# CHTF8 – Chromosome transmission fidelity protein 8 homolog in Homo sapiens [P0CG13]

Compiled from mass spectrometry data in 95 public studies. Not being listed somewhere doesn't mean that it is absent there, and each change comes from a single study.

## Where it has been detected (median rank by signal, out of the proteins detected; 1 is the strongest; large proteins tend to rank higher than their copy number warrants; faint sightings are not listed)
• prostate tumor xenograft; rank 350 of 1500 (1 study)
• EBC-1 cells; rank 1300 of 7100 (1 study)
• blastocyst; rank 1300 of 5800 (1 study)
• lymphoma cell lines; rank 3600 of 9100 (1 study)
• HT-1080 cells; rank 2700 of 5000 (1 study)
• U2OS cells; rank 3200 of 6800 (4 studies, 2600 to 4900)
• KM12L4a cells; rank 3000 of 5600 (1 study)
• HT-29 cells; rank 3900 of 9100 (3 studies, 3800 to 4600)
• SW1463 cells; rank 4100 of 8600 (1 study)
• BT-549 cells; rank 3100 of 4800 (1 study)
• T47D cells; rank 3100 of 4800 (1 study)
• MCF7 cells; rank 4000 of 8000 (3 studies, 2500 to 5400)
• DLD-1 cells; rank 4000 of 8100 (2 studies, 3800 to 4200)
• A375 cells; rank 4200 of 8000 (3 studies, 4100 to 5500)
• trophectoderm-like cells; rank 4500 of 8600 (1 study)
• iPSC-derived cardiomyocytes; rank 4500 of 8600 (2 studies, 3100 to 5900)
• MOLT-4 cells; rank 3800 of 6100 (1 study)
• HL-60 cells; rank 3700 of 5900 (1 study)
• SaOS-2 cells; rank 4100 of 7000 (1 study)
• induced pluripotent stem cells; rank 4400 of 7900 (6 studies, 2100 to 5800)
• NCI-H2030 cells; rank 4400 of 7900 (1 study)
• A431 cells; rank 4500 of 8000 (2 studies, 3500 to 5400)
• mobilized peripheral blood CD34+ cells; rank 4600 of 8300 (1 study)
• HEK293T cells; rank 5000 of 9600 (3 studies, 3500 to 6600)
• 22Rv1 cells; rank 4400 of 7300 (1 study)
• HCT116 cells; rank 4600 of 7900 (6 studies, 4100 to 6900)
• Merkel cell carcinoma xenograft tumor (Homo sapiens with Mus musculus); rank 5400 of 11000 (1 study)
• T24 cells; rank 4600 of 7700 (2 studies, 3700 to 5500)
• BT-474 cells; rank 4500 of 7300 (2 studies, 2900 to 6000)
• NALM-6 cells; rank 4700 of 8100 (1 study)
• A2780 cells; rank 4600 of 7600 (2 studies, 4100 to 5000)
• Jurkat cells; rank 4300 of 6500 (5 studies, 2700 to 5400)
• SK-MEL-147 cells; rank 4900 of 8000 (1 study)
• SU.86.86 cells; rank 4900 of 7900 (1 study)
• SK-MEL-2 cells; rank 4900 of 8000 (1 study)
• RCC4 cells; rank 4400 of 6300 (1 study)
• KM12 cells; rank 4500 of 6700 (1 study)
• OVCAR-8 cells; rank 4500 of 6600 (1 study)
• A673 cells; rank 4400 of 6300 (1 study)
• A549 cells (Homo sapiens with Simian adenovirus Y25 with Severe acute respiratory syndrome coronavirus 2); rank 4500 of 6400 (1 study)
• Huh7 cells; rank 5000 of 8200 (3 studies, 3500 to 6200)
• TEX cells; rank 4600 of 6800 (1 study)
• leukemic stem/progenitor cells; rank 4900 of 7800 (1 study)
• K562 cells; rank 5100 of 8100 (1 study)
• T-ALL cells; rank 4800 of 7500 (1 study)
• LPS141 cells; rank 5100 of 8200 (1 study)
• PANC-1 cells; rank 5200 of 8500 (2 studies, 5000 to 5400)
• melanoma cells; rank 4900 of 7400 (1 study)
• SW480 cells; rank 5400 of 8800 (2 studies, 4900 to 5800)
• KYSE-270 cells; rank 5200 of 8300 (1 study)
• HEK293 cells; rank 5300 of 8300 (4 studies, 3000 to 6100)
• MEG-01 cells; rank 5100 of 7400 (1 study)
• SH-SY5Y cells; rank 5500 of 8600 (2 studies, 4700 to 6400)
• colon organoids; rank 5200 of 7500 (1 study)
• H441 cells; rank 5300 of 7700 (2 studies, 5200 to 5400)
• A549 cells; rank 5400 of 8000 (2 studies, 4400 to 6300)
• prostate cancer cells; rank 6100 of 9600 (1 study)
• SK-MEL-28 cells; rank 6900 of 11000 (1 study)
• LS180 cells; rank 7000 of 11000 (1 study)

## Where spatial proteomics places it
• nucleus; NCI-H1568 cells, NCI-H1975 cells, NCI-H2009 cells, NCI-H727 cells
• nucleus/chromatin; U2OS cells

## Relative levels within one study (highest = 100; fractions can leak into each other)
• HCC70 cells 100, HCC1954 cells 98, LCC2 cells 87, MCF7 cells 78, down to BT-549 cells 52

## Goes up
• 22Rv1 prostate cancer cells vs benign RWPE-1 cells, both in MEM [human 22Rv1 prostate cancer cells vs human RWPE-1 benign prostate epithelial cells]: 3.1× (n=3)
• iPSC 201B7 vs parental dermal fibroblasts [human induced pluripotent stem cells 201B7 vs human dermal fibroblasts HDF1388 in culture]: quantified only in iPSC (n=3)
• LNCaP prostate cancer cells vs benign RWPE-1 cells, both in MEM [human LNCaP prostate cancer cells vs human RWPE-1 benign prostate epithelial cells]: 2.7× (n=3)
• squamous cell carcinoma vs adenocarcinoma [early-stage non-small cell lung cancer tumours]: 1.4× (n=32)
• large cell carcinoma vs adenocarcinoma [early-stage non-small cell lung cancer tumours]: 1.3× (n=22)
• large cell neuroendocrine carcinoma vs adenocarcinoma [early-stage non-small cell lung cancer tumours]: 1.7× (n=10)
• 500 nM brequinar (7 days) vs DMSO [human PaTu-8902 pancreatic cancer cells]: 1.5× (n=3)
• 5 uM brequinar (7 days) vs DMSO [human PaTu-8902 pancreatic cancer cells]: 1.6× (n=3)
• 5 uM brequinar (24 h) vs DMSO [human PaTu-8988T pancreatic cancer cells]: 1.6× (n=3)
• temozolomide for 3 days vs untreated [human U251 glioblastoma cells under continuous temozolomide treatment]: 1.6× (n=5)

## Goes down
• ITM2B knockdown vs control [migrasomes purified from human 786-O renal carcinoma cells]: 1.5× (n=3)
• 20 µM E2 vs untreated [human BT474 breast cancer cells]: 3× (n=4)
• embryoid bodies vs iPSCs [embryoid bodies differentiated from human hi12 iPSCs vs human hi12 induced pluripotent stem cells]: 1.7× (n=3)
• orthochromatic stage vs polychromatophilic stage [FACS-sorted erythroid cells from in vitro differentiation of human CD34+ hematopoietic stem and progenitor cells]: 1.7× (n=4)
• gefitinib-resistant HCC827/GR vs parental HCC827 [human HCC827 lung adenocarcinoma cells]: 2.3× (n=3)
• PHD2 and GSTP1 double knockout vs control [human HT29 colorectal cancer cells]: 1.8× (n=3)
• Inflachromene (5 days) vs untreated [proliferative early-passage human IMR90 lung fibroblasts]: 1.7× (n=3)
• hydrogen peroxide (2 h, lysed 24 h later) vs untreated [proliferative early-passage human IMR90 lung fibroblasts]: 1.9× (n=3)
• induced hepatocytes vs iPSCs, both control [induced hepatocytes differentiated from human iPSCs in culture vs human induced pluripotent stem cells]: quantified only in iPSC control (n=5)
• day 4 vs day 0 of neuronal differentiation [H9 human embryonic stem cells differentiating into induced neurons by NGN2 induction]: 1.6× (n=2)
• day 6 vs day 0 of neuronal differentiation [H9 human embryonic stem cells differentiating into induced neurons by NGN2 induction]: 1.9× (n=2)
• day 8 vs day 0 of neuronal differentiation [H9 human embryonic stem cells differentiating into induced neurons by NGN2 induction]: 2.3× (n=2)
• day 10 vs day 0 of neuronal differentiation [H9 human embryonic stem cells differentiating into induced neurons by NGN2 induction]: 2.5× (n=2)
• day 12 vs day 0 of neuronal differentiation [H9 human embryonic stem cells differentiating into induced neurons by NGN2 induction]: 3.3× (n=2)
• day 7 of neuronal induction vs undifferentiated iPSCs [human iPSC-derived cells carrying doxycycline-inducible NGN2, cultured feeder-free]: quantified only in iPSC (n=3)
• day 14 of neuronal induction vs undifferentiated iPSCs [human iPSC-derived cells carrying doxycycline-inducible NGN2, cultured feeder-free]: 3.9× (n=3)
• day 60 vs day 5 of maturation, wild type [human iPSC-derived cardiomyocytes]: 8.3× (n=3)
• day 60 vs day 5 of maturation, cTnC D65A mutant [human iPSC-derived cardiomyocytes]: 4× (n=3)
• day 17 of differentiation vs day 0 [human induced pluripotent stem cells differentiated into keratinocytes in culture]: 4.8× (n=5)
• day 4 of differentiation vs day 0 iPSCs [human Ff-I01 iPSCs differentiated into hepatocyte-like cells in 2D culture]: 1.8× (n=2)
• day 7 of differentiation vs day 0 iPSCs [human Ff-I01 iPSCs differentiated into hepatocyte-like cells in 2D culture]: 2.4× (n=3)
• day 9 of differentiation vs day 0 iPSCs [human Ff-I01 iPSCs differentiated into hepatocyte-like cells in 2D culture]: 2.2× (n=3)
• day 11 of differentiation vs day 0 iPSCs [human Ff-I01 iPSCs differentiated into hepatocyte-like cells in 2D culture]: 3.1× (n=3); this study has 3 more such comparisons
• day 3 vs day 0 of neuronal induction, 2D culture [human ReNcell neural stem cells differentiated into neurons]: 1.5× (n=2)
• day 8 vs day 0 of neuronal induction, 2D culture [human ReNcell neural stem cells differentiated into neurons]: 2× (n=2)
• day 18 vs day 0 of neuronal induction, 2D culture [human ReNcell neural stem cells differentiated into neurons]: 1.7× (n=2)
• day 3 vs day 0 of neuronal induction, 3D culture [human ReNcell neural stem cells differentiated into neurons]: 1.7× (n=2)
• day 18 vs day 0 of neuronal induction, 3D culture [human ReNcell neural stem cells differentiated into neurons]: 1.9× (n=2)
• differentiation for 10 days vs undifferentiated, wild type [human SH-SY5Y neuroblastoma cells]: 4.3× (n=3)
• TBXT-inhibiting DARPin D4 vs control DARPin E3_5, both with non-targeting sgRNA [human UM-Chor1 chordoma cells expressing Cas9]: quantified only in control (n=3)

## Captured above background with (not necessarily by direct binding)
• PIH1D1 BioID vs EGFP BioID, with FBS [streptavidin pull-downs of BioID-labelled proteins from human Flp-In T-REx 293 cells]: quantified only in PIH1D1 FBS (n=3)
• PIH1D1 BioID vs EGFP BioID, starvation [streptavidin pull-downs of BioID-labelled proteins from human Flp-In T-REx 293 cells]: quantified only in PIH1D1 starved (n=3)

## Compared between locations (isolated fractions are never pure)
• nucleus vs cytosol [human neural stem cells]: 1.6× lower (n=4)